# XP_017293322.1 glutamate dehydrogenase, mitochondrial in Kryptolebias marmoratus

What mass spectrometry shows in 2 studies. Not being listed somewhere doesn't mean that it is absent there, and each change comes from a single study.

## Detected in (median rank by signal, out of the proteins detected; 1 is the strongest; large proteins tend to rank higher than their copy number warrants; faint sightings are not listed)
liver; #28 of 800 (1 study)
brain; #57 of 810 (1 study)
forebrain; #170 of 1200 (1 study)